## Core metabolic enzymes in hTERT/SV40 T-antigen immortalized versus parental human TIG-3 fibroblasts

Human diploid TIG-3 fibroblasts were immortalized by introducing hTERT together with SV40 large and small T antigens and compared with the untransformed parental cells. Large T inactivates the p53 and Rb tumour suppressors, and small T inhibits PP2A. Central metabolic enzymes were quantified by targeted MRM against heavy-labelled recombinant protein standards.

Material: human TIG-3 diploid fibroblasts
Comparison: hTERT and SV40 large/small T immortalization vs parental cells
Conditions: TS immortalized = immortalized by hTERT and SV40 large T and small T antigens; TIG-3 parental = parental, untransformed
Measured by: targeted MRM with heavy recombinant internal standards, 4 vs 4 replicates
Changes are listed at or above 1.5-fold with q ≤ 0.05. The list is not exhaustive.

Of 73 proteins compared, 9 were higher and 7 lower in “TS immortalized” than in “TIG-3 parental”.

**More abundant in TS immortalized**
gene	accession	protein name	fold	q
MCAT	Q8IVS2	Malonyl-CoA-acyl carrier protein transacylase, mitochondrial	3×	0.03
PC	P11498	Pyruvate carboxylase, mitochondrial	2.2×	0.02
SDHA	P31040	Succinate dehydrogenase [ubiquinone] flavoprotein subunit, mitochondrial	2.1×	0.003
ALDH3A2	P51648	Aldehyde dehydrogenase family 3 member A2	2×	0.009
ACAT2	Q9BWD1	Acetyl-CoA acetyltransferase, cytosolic	1.8×	0.001
LDHA	P00338	L-lactate dehydrogenase A chain	1.7×	0.002
PGM1	P36871	Phosphoglucomutase-1	1.7×	0.002
TPI1	P60174	Triosephosphate isomerase	1.6×	0.002
DCI	TB506363.[MT3]-DTLENTIGHR.3y5_1.light	dodecenoyl-CoA isomerase	1.5×	0.02

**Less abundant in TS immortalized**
symbol	protein id	protein	fold	q
ECHS1	P30084	Enoyl-CoA hydratase, mitochondrial	2.8×	3e-05
ACAA2	P42765	3-ketoacyl-CoA thiolase, mitochondrial	2.3×	8e-05
ALDH2	P05091	Aldehyde dehydrogenase, mitochondrial	1.9×	3e-05
MDH2	P40926	Malate dehydrogenase, mitochondrial	1.7×	0.005
ACAA1	P09110	3-ketoacyl-CoA thiolase, peroxisomal	1.6×	0.001
HADHA	P40939	Trifunctional enzyme subunit alpha, mitochondrial	1.6×	0.001
ACO1	P21399	Cytoplasmic aconitate hydratase	1.5×	0.002

Several fatty acid beta-oxidation enzymes are lower in the immortalized cells, including mitochondrial ECHS1, ACAA2 and HADHA and peroxisomal ACAA1. The glycolytic enzymes LDHA, TPI1 and PGM1 are higher. Pyruvate carboxylase and the mitochondrial fatty acid synthesis enzyme MCAT also rise.